## Cation-transporting ATPase (ATP13A1) in Gallus gallus [A0A1D5P2V5]

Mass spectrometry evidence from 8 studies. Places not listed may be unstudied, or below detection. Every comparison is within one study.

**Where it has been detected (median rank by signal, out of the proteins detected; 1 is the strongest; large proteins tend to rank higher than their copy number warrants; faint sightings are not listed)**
  midbrain; #1300 of 5800 (1 study)
  bursa of Fabricius (Gallus gallus with Reticuloendotheliosis virus); #1800 of 5600 (1 study)
  DT40 cells; #2000 of 5100 (2 studies, 1700 to 2300)
  brain; #2900 of 6300 (1 study)
  chondrogenic micromass culture; #2900 of 5900 (1 study)
  liver; #3100 of 5300 (1 study)

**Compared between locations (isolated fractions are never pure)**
  migrasomes (collagen) vs cell body [Gallus gallus embryo cells]: 3.3× higher (n=3)